## BCAL0676 – Short chain dehydrogenase in Burkholderia cenocepacia [B4E9M6]

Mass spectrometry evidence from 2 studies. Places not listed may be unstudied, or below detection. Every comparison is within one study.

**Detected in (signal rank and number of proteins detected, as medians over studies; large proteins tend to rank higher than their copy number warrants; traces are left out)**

• cultured cells	rank 1300 of 2200 (2 studies, 900 to 1600)

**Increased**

• pglL complemented vs pglL deletion — Burkholderia cenocepacia K56-2 whole cells grown in LB — 1.5-fold (n=5)

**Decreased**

• pglL deletion vs wild type — Burkholderia cenocepacia K56-2 whole cells grown in LB — 1.6-fold (n=5)